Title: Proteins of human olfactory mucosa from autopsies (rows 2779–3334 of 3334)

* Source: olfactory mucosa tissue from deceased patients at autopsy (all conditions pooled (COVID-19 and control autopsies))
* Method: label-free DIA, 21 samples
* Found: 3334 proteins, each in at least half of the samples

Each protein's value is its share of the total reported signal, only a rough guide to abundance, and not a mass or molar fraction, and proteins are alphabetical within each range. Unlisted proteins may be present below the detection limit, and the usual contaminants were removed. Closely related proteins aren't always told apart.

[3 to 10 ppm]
* AARSD1 (Alanyl-tRNA editing protein Aarsd1)
* ABCB6 (ATP-binding cassette sub-family B member 6)
* ABCC1 (Multidrug resistance-associated protein 1)
* ABCF3 (ATP-binding cassette sub-family F member 3)
* ABHD12 (Lysophosphatidylserine lipase ABHD12)
* ACE (Angiotensin-converting enzyme)
* ACOX3 (Peroxisomal acyl-coenzyme A oxidase 3)
* ACSF3 (Malonate--CoA ligase ACSF3, mitochondrial)
* ACSL5 (Long-chain-fatty-acid--CoA ligase 5)
* ACYP1 (Acylphosphatase-1)
* ADIPOQ (Adiponectin)
* AGPAT5 (1-acyl-sn-glycerol-3-phosphate acyltransferase epsilon)
* AIDA (Axin interactor, dorsalization-associated protein)
* AK4 (Adenylate kinase 4, mitochondrial)
* AKAP13 (A-kinase anchor protein 13)
* ALG2 (Alpha-1,3/1,6-mannosyltransferase ALG2)
* ANK2 (Ankyrin-2)
* AP1S2 (AP-1 complex subunit sigma-2)
* ARFGEF2/ARFGEF1 (Brefeldin A-inhibited guanine nucleotide-exchange protein 2)
* ARHGEF2 (Rho guanine nucleotide exchange factor 2)
* ARHGEF7 (Rho guanine nucleotide exchange factor 7)
* ARIH1 (E3 ubiquitin-protein ligase ARIH1)
* ARL6IP4 (ADP-ribosylation factor-like protein 6-interacting protein 4)
* ARMC1 (Armadillo repeat-containing protein 1)
* ARMCX3 (Armadillo repeat-containing X-linked protein 3)
* ATG3 (Ubiquitin-like-conjugating enzyme ATG3)
* ATP1B2 (Sodium/potassium-transporting ATPase subunit beta-2)
* ATP5IF1 (ATPase inhibitor, mitochondrial)
* ATP5PF (ATP synthase peripheral stalk subunit F6, mitochondrial)
* ATP6V0A1 (V-type proton ATPase 116 kDa subunit a 1)
* ATP6V0D1 (V-type proton ATPase subunit d 1)
* ATP8A1 (Phospholipid-transporting ATPase IA)
* ATPAF2 (ATP synthase mitochondrial F1 complex assembly factor 2)
* BAG5 (BAG family molecular chaperone regulator 5)
* BAIAP2 (BAR/IMD domain-containing adapter protein 2)
* BAZ1B (Tyrosine-protein kinase BAZ1B)
* BPI (Bactericidal permeability-increasing protein)
* C11orf98 (Uncharacterized protein C11orf98)
* CA12 (Carbonic anhydrase 12)
* CAB39L (Calcium-binding protein 39-like)
* CAPN7 (Calpain-7)
* CARM1 (Histone-arginine methyltransferase CARM1)
* CASP8 (Caspase-8)
* CCDC91 (Coiled-coil domain-containing protein 91)
* CCS (Copper chaperone for superoxide dismutase)
* CD109 (CD109 antigen)
* CD93 (Complement component C1q receptor)
* CDC42EP4 (Cdc42 effector protein 4)
* CDH13 (Cadherin-13)
* CDK11B (Cyclin-dependent kinase 11B)
* CDK6 (Cyclin-dependent kinase 6)
* CDKN2AIP (CDKN2A-interacting protein)
* CHKB (Choline/ethanolamine kinase)
* CHLSN (Protein cholesin)
* CHMP4A (Charged multivesicular body protein 4a)
* CIMAP1B (Ciliary microtubule associated protein 1B)
* CLCC1 (Chloride channel CLIC-like protein 1)
* CLEC3B (Tetranectin)
* CLIP1 (CAP-Gly domain-containing linker protein 1)
* CNOT1 (CCR4-NOT transcription complex subunit 1)
* COG4 (Conserved oligomeric Golgi complex subunit 4)
* COMP (Cartilage oligomeric matrix protein)
* COQ8A (Atypical kinase COQ8A, mitochondrial)
* CPNE2 (Copine-2)
* CRNKL1 (Crooked neck-like protein 1)
* CSNK2B (Casein kinase II subunit beta)
* CSTF2 (Cleavage stimulation factor subunit 2)
* CTH (Cystathionine gamma-lyase)
* CTHRC1 (Collagen triple helix repeat-containing protein 1)
* CTPS2 (CTP synthase 2)
* CTSA (Lysosomal protective protein)
* CYBC1 (Cytochrome b-245 chaperone 1)
* CYP20A1 (Cytochrome P450 20A1)
* DAB2 (Disabled homolog 2)
* DCAF7 (DDB1- and CUL4-associated factor 7)
* DCPS (m7GpppX diphosphatase)
* DDX24 (ATP-dependent RNA helicase DDX24)
* DENND10 (DENN domain-containing protein 10)
* DIS3 (Exosome complex exonuclease RRP44)
* DLG3 (Disks large homolog 3)
* DMTN (Dematin)
* DNAAF10 (Dynein axonemal assembly factor 10)
* DNAH5 (Dynein axonemal heavy chain 5)
* DNAJC1 (DnaJ homolog subfamily C member 1)
* DNAJC10 (DnaJ homolog subfamily C member 10)
* DNAJC13 (DnaJ homolog subfamily C member 13)
* DNAJC7 (DnaJ homolog subfamily C member 7)
* DOCK2 (Dedicator of cytokinesis protein 2)
* DOCK7 (Dedicator of cytokinesis protein 7)
* DOCK9 (Dedicator of cytokinesis protein 9)
* DTNB/DTNA (Dystrobrevin beta)
* DUOX1 (Dual oxidase 1)
* DUOXA1 (Dual oxidase maturation factor 1)
* DYNC1LI1 (Cytoplasmic dynein 1 light intermediate chain 1)
* EEF1E1 (Eukaryotic translation elongation factor 1 epsilon-1)
* EFNB1 (Ephrin-B1)
* EFR3A (Protein EFR3 homolog A)
* EIF2B3 (Translation initiation factor eIF2B subunit gamma)
* EIF2B5 (Translation initiation factor eIF2B subunit epsilon)
* ELMO1 (Engulfment and cell motility protein 1)
* ELP1 (Elongator complex protein 1)
* ELP2 (Elongator complex protein 2)
* ELP3 (Elongator complex protein 3)
* EOGT (EGF domain-specific O-linked N-acetylglucosamine transferase)
* EPS15 (Epidermal growth factor receptor substrate 15)
* EPS8L2 (Epidermal growth factor receptor kinase substrate 8-like protein 2)
* ERICH3 (Glutamate-rich protein 3)
* EVL (Ena/VASP-like protein)
* EXOC6B (Exocyst complex component 6B)
* EXOC7 (Exocyst complex component 7)
* F5 (Coagulation factor V)
* FAHD1 (Oxaloacetate tautomerase FAHD1, mitochondrial)
* FAM114A2 (Protein FAM114A2)
* FAM169A (Soluble lamin-associated protein of 75 kDa)
* FBXO7 (F-box only protein 7)
* FCGRT (IgG receptor FcRn large subunit p51)
* FCSK (L-fucose kinase)
* FGL2 (Fibroleukin)
* FHIP2A (FHF complex subunit HOOK interacting protein 2A)
* FIS1 (Mitochondrial fission 1 protein)
* FMR1 (Fragile X messenger ribonucleoprotein 1)
* FN3K (Fructosamine-3-kinase)
* FNBP1 (Formin-binding protein 1)
* FNTA (Protein farnesyltransferase/geranylgeranyltransferase type-1 subunit alpha)
* FRAS1 (Extracellular matrix organizing protein FRAS1)
* FTSJ3 (pre-rRNA 2'-O-ribose RNA methyltransferase FTSJ3)
* FUBP3 (Far upstream element-binding protein 3)
* FUT8 (Alpha-(1,6)-fucosyltransferase)
* FXR1 (RNA-binding protein FXR1)
* GALK2 (N-acetylgalactosamine kinase)
* GALNT3 (Polypeptide N-acetylgalactosaminyltransferase 3)
* GALNT7 (N-acetylgalactosaminyltransferase 7)
* GCDH (Glutaryl-CoA dehydrogenase, mitochondrial)
* GDE1 (Glycerophosphodiester phosphodiesterase 1)
* GIMAP8 (GTPase IMAP family member 8)
* GIPC1 (PDZ domain-containing protein GIPC1)
* GIT1 (ARF GTPase-activating protein GIT1)
* GIT2 (ARF GTPase-activating protein GIT2)
* GLRX3 (Glutaredoxin-3)
* GOLGA2 (Golgin subfamily A member 2)
* GOLIM4 (Golgi integral membrane protein 4)
* GOLM1 (Golgi membrane protein 1)
* GORASP2 (Golgi reassembly-stacking protein 2)
* GPM6A (Neuronal membrane glycoprotein M6-a)
* GRIPAP1 (GRIP1-associated protein 1)
* GRK2 (Beta-adrenergic receptor kinase 1)
* GSDME (Gasdermin-E)
* GTPBP4 (GTP-binding protein 4)
* GUCY1A1 (Guanylate cyclase soluble subunit alpha-1)
* GZMK (Granzyme K)
* HARS2 (Histidine--tRNA ligase, mitochondrial)
* HLA-DQB1 (HLA class II histocompatibility antigen, DQ beta 1 chain)
* HMGA1 (High mobility group protein HMG-I/HMG-Y)
* HMGCS1 (Hydroxymethylglutaryl-CoA synthase, cytoplasmic)
* HMGCS2 (Hydroxymethylglutaryl-CoA synthase, mitochondrial)
* HMOX2 (Heme oxygenase 2)
* HOOK3 (Protein Hook homolog 3)
* HRAS (GTPase HRas)
* IBA57 (Iron-sulfur cluster assembly factor IBA57, mitochondrial)
* IGFBP7 (Insulin-like growth factor-binding protein 7)
* IL18 (Interleukin-18)
* ILKAP (Integrin-linked kinase-associated serine/threonine phosphatase 2C)
* IMPA2 (Inositol monophosphatase 2)
* INPP5D (Phosphatidylinositol 3,4,5-trisphosphate 5-phosphatase 1)
* IRAG1 (Inositol 1,4,5-triphosphate receptor associated 1)
* ITGA8 (Integrin alpha-8)
* ITGA9 (Integrin alpha-9)
* ITPR3 (Inositol 1,4,5-trisphosphate-gated calcium channel ITPR3)
* IWS1 (Protein IWS1 homolog)
* KCTD14 (BTB/POZ domain-containing protein KCTD14)
* KIF1B (Kinesin-like protein KIF1B)
* KIF21A (Kinesin-like protein KIF21A)
* KIF2A (Kinesin-like protein KIF2A)
* KIF3A (Kinesin-like protein KIF3A)
* KIFBP (KIF-binding protein)
* KPNA1 (Importin subunit alpha-5)
* KPNA3 (Importin subunit alpha-4)
* KPNA6 (Importin subunit alpha-7)
* L2HGDH (L-2-hydroxyglutarate dehydrogenase, mitochondrial)
* LAMTOR2 (Ragulator complex protein LAMTOR2)
* LARP1 (La-related protein 1)
* LCMT1 (Leucine carboxyl methyltransferase 1)
* LIMS2 (LIM and senescent cell antigen-like-containing domain protein 2)
* LIN7C (Protein lin-7 homolog C)
* LLGL1 (Lethal(2) giant larvae protein homolog 1)
* LMCD1 (LIM and cysteine-rich domains protein 1)
* LMF1 (Lipase maturation factor 1)
* LOX (Protein-lysine 6-oxidase)
* LRRC57 (Leucine-rich repeat-containing protein 57)
* LRRFIP2 (Leucine-rich repeat flightless-interacting protein 2)
* LSM4 (U6 snRNA-associated Sm-like protein LSm4)
* LUZP1 (Leucine zipper protein 1)
* LY75 (Lymphocyte antigen 75)
* LYPLA2 (Acyl-protein thioesterase 2)
* MAN2A1 (Alpha-mannosidase 2)
* MAP2K3 (Dual specificity mitogen-activated protein kinase kinase 3)
* MAP4K4 (Mitogen-activated protein kinase kinase kinase kinase 4)
* MAVS (Mitochondrial antiviral-signaling protein)
* METAP2 (Methionine aminopeptidase 2)
* MFAP1 (Microfibrillar-associated protein 1)
* MFN2 (Mitofusin-2)
* MIA (Melanoma-derived growth regulatory protein)
* MIA3 (Transport and Golgi organization protein 1 homolog)
* MIER1 (Mesoderm induction early response protein 1)
* MLYCD (Malonyl-CoA decarboxylase, mitochondrial)
* MMAA (Methylmalonic aciduria type A protein, mitochondrial)
* MMAB (Corrinoid adenosyltransferase MMAB)
* MMP8 (Neutrophil collagenase)
* MMUT (Methylmalonyl-CoA mutase, mitochondrial)
* MOV10 (Helicase MOV-10)
* MOXD1 (DBH-like monooxygenase protein 1)
* MPG (DNA-3-methyladenine glycosylase)
* MPI (Mannose-6-phosphate isomerase)
* MRPL24 (Large ribosomal subunit protein uL24m)
* MRPL37 (Large ribosomal subunit protein mL37)
* MRPL39 (Large ribosomal subunit protein mL39)
* MRPL58 (Large ribosomal subunit protein mL62)
* MRPS9 (Small ribosomal subunit protein uS9m)
* MRTO4 (mRNA turnover protein 4 homolog)
* MSH2 (DNA mismatch repair protein Msh2)
* MTX1 (Metaxin-1)
* MUC4 (Mucin-4)
* MYBBP1A (Myb-binding protein 1A)
* MYO5A (Unconventional myosin-Va)
* MYO9B (Unconventional myosin-IXb)
* NAA50 (N-alpha-acetyltransferase 50)
* NAGLU (Alpha-N-acetylglucosaminidase)
* NAXD (ATP-dependent (S)-NAD(P)H-hydrate dehydratase)
* NCDN (Neurochondrin)
* NCEH1 (Neutral cholesterol ester hydrolase 1)
* NCK1 (SH2/SH3 adapter protein NCK1)
* NCKAP1L (Nck-associated protein 1-like)
* NCOA5 (Nuclear receptor coactivator 5)
* NDUFA13 (NADH dehydrogenase [ubiquinone] 1 alpha subcomplex subunit 13)
* NDUFA5 (NADH dehydrogenase [ubiquinone] 1 alpha subcomplex subunit 5)
* NELFB (Negative elongation factor B)
* NF1 (Neurofibromin)
* NGFR (Tumor necrosis factor receptor superfamily member 16)
* NME7 (Nucleoside diphosphate kinase homolog 7)
* NPC1 (NPC intracellular cholesterol transporter 1)
* NPLOC4 (Nuclear protein localization protein 4 homolog)
* NQO2 (Ribosyldihydronicotinamide dehydrogenase [quinone])
* NUDCD2 (NudC domain-containing protein 2)
* NUDCD3 (NudC domain-containing protein 3)
* NUDT14 (Uridine diphosphate glucose pyrophosphatase NUDT14)
* NUMB (Protein numb homolog)
* NUP155 (Nuclear pore complex protein Nup155)
* NUP160 (Nuclear pore complex protein Nup160)
* NUP188 (Nucleoporin NUP188)
* NUP210 (Nuclear pore membrane glycoprotein 210)
* NUP37 (Nucleoporin Nup37)
* NUP88 (Nuclear pore complex protein Nup88)
* OCRL (Inositol polyphosphate 5-phosphatase OCRL)
* OPLAH (5-oxoprolinase)
* P3H1 (Prolyl 3-hydroxylase 1)
* P4HA1 (Prolyl 4-hydroxylase subunit alpha-1)
* PAPOLA (Poly(A) polymerase alpha)
* PARP10 (Protein mono-ADP-ribosyltransferase PARP10)
* PARP12 (Protein mono-ADP-ribosyltransferase PARP12)
* PBLD (Phenazine biosynthesis-like domain-containing protein)
* PCDH1 (Protocadherin-1)
* PCM1 (Pericentriolar material 1 protein)
* PDLIM2 (PDZ and LIM domain protein 2)
* PDP1 ([Pyruvate dehydrogenase [acetyl-transferring]]-phosphatase 1, mitochondrial)
* PDXP (Chronophin)
* PFAS (Phosphoribosylformylglycinamidine synthase)
* PFKFB2 (6-phosphofructo-2-kinase/fructose-2,6-bisphosphatase 2)
* PHIP (PH-interacting protein)
* PHLDB1 (Pleckstrin homology-like domain family B member 1)
* PIGS (GPI-anchor transamidase component PIGS)
* PIR (Pirin)
* PLCG2 (1-phosphatidylinositol 4,5-bisphosphate phosphodiesterase gamma-2)
* PLXNA1 (Plexin-A1)
* PMPCA (Mitochondrial-processing peptidase subunit alpha)
* PNPO (Pyridoxine-5'-phosphate oxidase)
* POF1B (Protein POF1B)
* POGLUT1 (Protein O-glucosyltransferase 1)
* POLR1C (DNA-directed RNA polymerases I and III subunit RPAC1)
* POLR2A (DNA-directed RNA polymerase II subunit RPB1)
* PPP1R9B (Neurabin-2)
* PPP2R5D (Serine/threonine-protein phosphatase 2A 56 kDa regulatory subunit delta isoform)
* PPP6C (Serine/threonine-protein phosphatase 6 catalytic subunit)
* PPP6R3 (Serine/threonine-protein phosphatase 6 regulatory subunit 3)
* PPWD1 (Peptidylprolyl isomerase domain and WD repeat-containing protein 1)
* PRKCB/PRKCA (Protein kinase C beta type)
* PRKCI (Protein kinase C iota type)
* PROM1 (Prominin-1)
* PRP4K (Serine/threonine-protein kinase PRP4 homolog)
* PRPF38A (Pre-mRNA-splicing factor 38A)
* PRUNE1 (Exopolyphosphatase PRUNE1)
* PTCD3 (Small ribosomal subunit protein mS39)
* PTGR3 (Prostaglandin reductase 3)
* PTK2 (Focal adhesion kinase 1)
* PTPRF (Receptor-type tyrosine-protein phosphatase F)
* PTPRJ (Receptor-type tyrosine-protein phosphatase eta)
* PYCR1 (Pyrroline-5-carboxylate reductase 1, mitochondrial)
* PYCR2 (Pyrroline-5-carboxylate reductase 2)
* PYCR3 (Pyrroline-5-carboxylate reductase 3)
* RAB12 (Ras-related protein Rab-12)
* RAE1 (mRNA export factor RAE1)
* RAF1/ARAF (RAF proto-oncogene serine/threonine-protein kinase)
* RALGAPA2 (Ral GTPase-activating protein subunit alpha-2)
* RBBP5 (Retinoblastoma-binding protein 5)
* RBM15 (RNA-binding protein 15)
* RBP5 (Retinol-binding protein 5)
* REPS1 (RalBP1-associated Eps domain-containing protein 1)
* RFC4 (Replication factor C subunit 4)
* RGS19 (Regulator of G-protein signaling 19)
* RHOT1 (Mitochondrial Rho GTPase 1)
* RIC8A (Chaperone Ric-8A)
* RIPK1 (Receptor-interacting serine/threonine-protein kinase 1)
* RMDN2 (Regulator of microtubule dynamics protein 2)
* RNASE3 (Eosinophil cationic protein)
* RNASE4 (Ribonuclease 4)
* RNASEL (2-5A-dependent ribonuclease)
* RNASET2 (Ribonuclease T2)
* RNF170 (E3 ubiquitin-protein ligase RNF170)
* RNMT (mRNA cap guanine-N(7) methyltransferase)
* RP2 (Protein XRP2)
* RPS10 (Small ribosomal subunit protein eS10)
* RPS6KA1 (Ribosomal protein S6 kinase alpha-1)
* RRAGA (Ras-related GTP-binding protein A)
* RRAGC (Ras-related GTP-binding protein C)
* RRP12 (RRP12-like protein)
* RUFY1 (RUN and FYVE domain-containing protein 1)
* S100A16 (Protein S100-A16)
* SCD (Stearoyl-CoA desaturase)
* SCYL1 (N-terminal kinase-like protein)
* SDCBP (Syntenin-1)
* SDR39U1 (Epimerase family protein SDR39U1)
* SEPTIN4 (Septin-4)
* SERINC1 (Serine incorporator 1)
* SERPINA10 (Protein Z-dependent protease inhibitor)
* SERPINA5 (Plasma serine protease inhibitor)
* SERPINE2 (Glia-derived nexin)
* SETD7 (Histone-lysine N-methyltransferase SETD7)
* SFRP2 (Secreted frizzled-related protein 2)
* SGCE (Epsilon-sarcoglycan)
* SH3GLB1 (Endophilin-B1)
* SHPK (Sedoheptulokinase)
* SIN3A (Paired amphipathic helix protein Sin3a)
* SKIC3 (Superkiller complex protein 3)
* SLC26A2 (Sulfate transporter)
* SLC27A3 (Long-chain fatty acid transport protein 3)
* SLC33A1 (Acetyl-coenzyme A transporter 1)
* SLC66A2 (Solute carrier family 66 member 2)
* SLC67A1 (Solute carrier family 67 member A1)
* SLC6A14 (Sodium- and chloride-dependent neutral and basic amino acid transporter B(0+))
* SLC7A5 (Large neutral amino acids transporter small subunit 1)
* SMCHD1 (Structural maintenance of chromosomes flexible hinge domain-containing protein 1)
* SMOC1 (SPARC-related modular calcium-binding protein 1)
* SMPD2 (Sphingomyelin phosphodiesterase 2)
* SMYD5 (Protein-lysine N-trimethyltransferase SMYD5)
* SNW1 (SNW domain-containing protein 1)
* SNX4 (Sorting nexin-4)
* SON (Protein SON)
* SPARCL1 (SPARC-like protein 1)
* SPINT1 (Kunitz-type protease inhibitor 1)
* SPTBN2 (Spectrin beta chain, non-erythrocytic 2)
* SPTLC2 (Serine palmitoyltransferase 2)
* SRSF11 (Serine/arginine-rich splicing factor 11)
* STAM2 (Signal transducing adapter molecule 2)
* STAT5B (Signal transducer and activator of transcription 5B)
* STK10 (Serine/threonine-protein kinase 10)
* STK38 (Serine/threonine-protein kinase 38)
* STRN (Striatin)
* STX8 (Syntaxin-8)
* SUMF2 (Inactive C-alpha-formylglycine-generating enzyme 2)
* SYMPK (Symplekin)
* TAOK3 (Serine/threonine-protein kinase TAO3)
* TAPBPL (Tapasin-related protein)
* TBC1D17 (TBC1 domain family member 17)
* TBC1D2B (TBC1 domain family member 2B)
* TBK1 (Serine/threonine-protein kinase TBK1)
* TCEAL4 (Transcription elongation factor A protein-like 4)
* TCIRG1 (V-type proton ATPase 116 kDa subunit a 3)
* THBS4 (Thrombospondin-4)
* THEMIS2 (Protein THEMIS2)
* THYN1 (Thymocyte nuclear protein 1)
* TIMMDC1 (Complex I assembly factor TIMMDC1, mitochondrial)
* TLR3 (Toll-like receptor 3)
* TMEM165 (Putative divalent cation/proton antiporter TMEM165)
* TMEM65 (Transmembrane protein 65)
* TMEM87A (Transmembrane protein 87A)
* TMX2 (Thioredoxin-related transmembrane protein 2)
* TNFAIP2 (Tumor necrosis factor alpha-induced protein 2)
* TNFAIP8 (Tumor necrosis factor alpha-induced protein 8)
* TNFSF13 (Tumor necrosis factor ligand superfamily member 13)
* TPBG (Trophoblast glycoprotein)
* TPMT (Thiopurine S-methyltransferase)
* TPPP (Tubulin polymerization-promoting protein)
* TRAF6 (TNF receptor-associated factor 6)
* TRAPPC1 (Trafficking protein particle complex subunit 1)
* TRIM2 (Tripartite motif-containing protein 2)
* TRIM3 (Tripartite motif-containing protein 3)
* TRIM47 (E3 ubiquitin-protein ligase TRIM47)
* TRNT1 (CCA tRNA nucleotidyltransferase 1, mitochondrial)
* TSFM (Elongation factor Ts, mitochondrial)
* TSR1 (Pre-rRNA-processing protein TSR1 homolog)
* TTC1 (Tetratricopeptide repeat protein 1)
* TTC38 (Tetratricopeptide repeat protein 38)
* TXNIP (Thioredoxin-interacting protein)
* UACA (Uveal autoantigen with coiled-coil domains and ankyrin repeats)
* UBA7 (Ubiquitin-like modifier-activating enzyme 7)
* UBAC1 (Ubiquitin-associated domain-containing protein 1)
* UBE2E1 (Ubiquitin-conjugating enzyme E2 E1)
* UBXN6 (UBX domain-containing protein 6)
* UNC119B (Protein unc-119 homolog B)
* USP15 (Ubiquitin carboxyl-terminal hydrolase 15)
* USP24 (Ubiquitin carboxyl-terminal hydrolase 24)
* VAMP7 (Vesicle-associated membrane protein 7)
* VCPIP1 (Deubiquitinating protein VCPIP1)
* VKORC1L1 (Vitamin K epoxide reductase complex subunit 1-like protein 1)
* VPS26C (Vacuolar protein sorting-associated protein 26C)
* VPS39 (Vam6/Vps39-like protein)
* VTA1 (Vacuolar protein sorting-associated protein VTA1 homolog)
* WASHC5 (WASH complex subunit 5)
* WASL (Actin nucleation-promoting factor WASL)
* WBP11 (WW domain-binding protein 11)
* WDFY1 (WD repeat and FYVE domain-containing protein 1)
* WDR18 (WD repeat-containing protein 18)
* WDR19 (WD repeat-containing protein 19)
* WDR37 (WD repeat-containing protein 37)
* WDR44 (WD repeat-containing protein 44)
* WDR45 (WD repeat domain phosphoinositide-interacting protein 4)
* WDR54 (WD repeat-containing protein 54)
* WDR81 (WD repeat-containing protein 81)
* XRCC1 (DNA repair protein XRCC1)
* YY1 (Transcriptional repressor protein YY1)
* ZC3H15 (Zinc finger CCCH domain-containing protein 15)
* ZZEF1 (Zinc finger ZZ-type and EF-hand domain-containing protein 1)

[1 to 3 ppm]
* AASDHPPT (L-aminoadipate-semialdehyde dehydrogenase-phosphopantetheinyl transferase)
* ABR (Active breakpoint cluster region-related protein)
* ADAM28 (Disintegrin and metalloproteinase domain-containing protein 28)
* ADGRL2 (Adhesion G protein-coupled receptor L2)
* ANTXR2 (Anthrax toxin receptor 2)
* ARAF (Serine/threonine-protein kinase A-Raf)
* ARB2A (Cotranscriptional regulator ARB2A)
* ARFIP1 (Arfaptin-1)
* ARMC8 (Armadillo repeat-containing protein 8)
* ASPA (Aspartoacylase)
* ATRX (Transcriptional regulator ATRX)
* ATXN2L (Ataxin-2-like protein)
* B4GALT1 (Beta-1,4-galactosyltransferase 1)
* BCKDK (Branched-chain alpha-ketoacid dehydrogenase kinase)
* BCS1L (Mitochondrial chaperone BCS1)
* BIN1 (Myc box-dependent-interacting protein 1)
* BIN2 (Bridging integrator 2)
* BMS1 (Ribosome biogenesis protein BMS1 homolog)
* CDC73 (Parafibromin)
* CEP135 (Centrosomal protein of 135 kDa)
* CFAP410 (Cilia- and flagella-associated protein 410)
* CLASP1 (CLIP-associating protein 1)
* CRELD2 (Protein disulfide isomerase CRELD2)
* CTCF (Transcriptional repressor CTCF)
* DHX36 (ATP-dependent DNA/RNA helicase DHX36)
* DNAJB2 (DnaJ homolog subfamily B member 2)
* DNTTIP2 (Deoxynucleotidyltransferase terminal-interacting protein 2)
* EDF1 (Endothelial differentiation-related factor 1)
* ENPP4 (Bis(5'-adenosyl)-triphosphatase ENPP4)
* ENTPD3 (Ectonucleoside triphosphate diphosphohydrolase 3)
* ERGIC2 (Endoplasmic reticulum-Golgi intermediate compartment protein 2)
* FAM114A1 (Protein NOXP20)
* FBXO22 (F-box only protein 22)
* FBXO6 (F-box only protein 6)
* FLT1 (Vascular endothelial growth factor receptor 1)
* GBP4 (Guanylate-binding protein 4)
* GOLGA4 (Golgin subfamily A member 4)
* GPT (Alanine aminotransferase 1)
* GRWD1 (Glutamate-rich WD repeat-containing protein 1)
* HECTD1 (E3 ubiquitin-protein ligase HECTD1)
* HMBS (Porphobilinogen deaminase)
* HSD11B1 (11-beta-hydroxysteroid dehydrogenase 1)
* HSPA13 (Heat shock 70 kDa protein 13)
* HTT (Huntingtin)
* IFI35 (Interferon-induced 35 kDa protein)
* IFT74 (Intraflagellar transport protein 74 homolog)
* IGFBP5 (Insulin-like growth factor-binding protein 5)
* IMP3 (U3 small nucleolar ribonucleoprotein protein IMP3)
* IMPACT (Protein IMPACT)
* INPP5A (Inositol polyphosphate-5-phosphatase A)
* JAK1 (Tyrosine-protein kinase JAK1)
* KAT7 (Histone acetyltransferase KAT7)
* KCNAB2 (Voltage-gated potassium channel subunit beta-2)
* LGALS8 (Galectin-8)
* LHFPL2 (LHFPL tetraspan subfamily member 2 protein)
* LPGAT1 (Acyl-CoA:lysophosphatidylglycerol acyltransferase 1)
* MAN1C1 (Mannosyl-oligosaccharide 1,2-alpha-mannosidase IC)
* MARK2 (Serine/threonine-protein kinase MARK2)
* MFF (Mitochondrial fission factor)
* MLKL (Mixed lineage kinase domain-like protein)
* MTA1 (Metastasis-associated protein MTA1)
* MTMR2 (Phosphatidylinositol-3,5-bisphosphate 3-phosphatase MTMR2)
* NCK2 (Cytoplasmic protein NCK2)
* NDUFB4 (NADH dehydrogenase [ubiquinone] 1 beta subcomplex subunit 4)
* NELFCD (Negative elongation factor C/D)
* NELFE (Negative elongation factor E)
* NEO1 (Neogenin)
* NFKB2 (Nuclear factor NF-kappa-B p100 subunit)
* NFYC (Nuclear transcription factor Y subunit gamma)
* NIFK (MKI67 FHA domain-interacting nucleolar phosphoprotein)
* NXF1 (Nuclear RNA export factor 1)
* OSBPL9 (Oxysterol-binding protein-related protein 9)
* PAK1/PAK2 (Serine/threonine-protein kinase PAK 1)
* PBX1 (Pre-B-cell leukemia transcription factor 1)
* PCID2 (PCI domain-containing protein 2)
* PDHX (Pyruvate dehydrogenase protein X component, mitochondrial)
* PELO (Protein pelota homolog)
* PKP4 (Plakophilin-4)
* PLEKHA2 (Pleckstrin homology domain-containing family A member 2)
* PLEKHF1 (Pleckstrin homology domain-containing family F member 1)
* PLOD1 (Procollagen-lysine,2-oxoglutarate 5-dioxygenase 1)
* PREB (Guanine nucleotide-exchange factor SEC12)
* PTDSS1 (Phosphatidylserine synthase 1)
* PTGS1 (Prostaglandin G/H synthase 1)
* PTPMT1 (Phosphatidylglycerophosphatase and protein-tyrosine phosphatase 1)
* PTPRM (Receptor-type tyrosine-protein phosphatase mu)
* PUS1 (Pseudouridylate synthase 1 homolog)
* RBBP7 (Histone-binding protein RBBP7)
* RMC1 (Regulator of MON1-CCZ1 complex)
* S100B (Protein S100-B)
* SBF1 (Myotubularin-related protein 5)
* SEC16A (Protein transport protein Sec16A)
* SH3BGRL2 (SH3 domain-binding glutamic acid-rich-like protein 2)
* SH3KBP1 (SH3 domain-containing kinase-binding protein 1)
* SLC1A3 (Excitatory amino acid transporter 1)
* SLC38A10 (Solute carrier family 38 member 10)
* SLC39A14 (Metal cation symporter ZIP14)
* SLC41A3 (Solute carrier family 41 member 3)
* SPATS2L (SPATS2-like protein)
* SRC (Proto-oncogene tyrosine-protein kinase Src)
* ST6GAL1 (Beta-galactoside alpha-2,6-sialyltransferase 1)
* STX11 (Syntaxin-11)
* STX18 (Syntaxin-18)
* TAF15 (TATA-binding protein-associated factor 2N)
* TBC1D22A (TBC1 domain family member 22A)
* TBC1D5 (TBC1 domain family member 5)
* TERF2IP (Telomeric repeat-binding factor 2-interacting protein 1)
* TEX264 (Testis-expressed protein 264)
* TIMM50 (Mitochondrial import inner membrane translocase subunit TIM50)
* TMBIM6 (Bax inhibitor 1)
* TMEM231 (Transmembrane protein 231)
* TMEM35A (Novel acetylcholine receptor chaperone)
* TNPO3 (Transportin-3)
* UBE3C (Ubiquitin-protein ligase E3C)
* USP46 (Ubiquitin carboxyl-terminal hydrolase 46)
* VASN (Vasorin)
* WIPI1 (WD repeat domain phosphoinositide-interacting protein 1)
* XPO5 (Exportin-5)
* ZDHHC13 (Palmitoyltransferase ZDHHC13)

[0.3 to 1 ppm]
* DCUN1D1 (DCN1-like protein 1)
* NAP1L5 (Nucleosome assembly protein 1-like 5)
* OSBPL10 (Oxysterol-binding protein-related protein 10)
* P2RX4 (P2X purinoceptor 4)
* TOR1A (Torsin-1A)
* TRIP12 (E3 ubiquitin-protein ligase TRIP12)